Title: oprE (Anaerobically-induced outer membrane porin OprE), Pseudomonas aeruginosa

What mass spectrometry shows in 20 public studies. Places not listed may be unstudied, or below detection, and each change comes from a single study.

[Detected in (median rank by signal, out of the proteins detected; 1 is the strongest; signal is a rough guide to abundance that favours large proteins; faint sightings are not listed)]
• cultured cells [no. 110 of 2700 (14 studies, middle half 92 to 330)]
• intracellular in epithelial cells (Pseudomonas aeruginosa with Homo sapiens) [no. 180 of 4200 (1 study)]
• cultured cells (Pseudomonas aeruginosa with Pseudomonas phage WCHPA-P1) [no. 380 of 3400 (1 study)]
• cultured cells (Pseudomonas aeruginosa with Pseudomonas phage phiKZ) [no. 400 of 3000 (2 studies, 100 to 690)]
• pellicle biofilm [no. 360 of 1800 (1 study)]

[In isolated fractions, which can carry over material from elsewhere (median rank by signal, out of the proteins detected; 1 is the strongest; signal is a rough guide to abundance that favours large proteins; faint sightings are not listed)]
• cultured cells, membranes [no. 6 of 430 (1 study)]
• cultured cells, extracellular vesicles [no. 110 of 1500 (2 studies, 17 to 210)]
• cultured cells, culture medium [no. 120 of 440 (1 study)]
• cultured cells, polyphosphate granule-enriched pellet [no. 180 of 720 (1 study)]

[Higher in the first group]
• carbenicillin (4 h) vs untreated 4 h control, in Pseudomonas aeruginosa clinical isolate LESB58 grown in cation-adjusted Mueller-Hinton broth: 2.1× (n=4)
• nutrient-replete growth vs 48 h nitrogen starvation, in Pseudomonas aeruginosa UCBPP-PA14 cells in MOPS minimal medium: 2.6× (n=4)

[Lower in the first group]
• oxaborole-resistant mutant 5 vs wild type, in Pseudomonas aeruginosa cultured in LB medium to early stationary phase: 1.5× (n=4)
• oxaborole-resistant mutant 7 vs wild type, in Pseudomonas aeruginosa cultured in LB medium to early stationary phase: 1.7× (n=4)
• oxaborole-resistant mutant 11 vs wild type, in Pseudomonas aeruginosa cultured in LB medium to early stationary phase: 1.7× (n=4)

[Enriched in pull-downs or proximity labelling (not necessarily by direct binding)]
• heme probe IW39 vs DMSO, cells grown in minimal medium, in probe-labelled, biotin-enriched proteins from Pseudomonas aeruginosa PAO1 cells: quantified only in MM probe (n=4)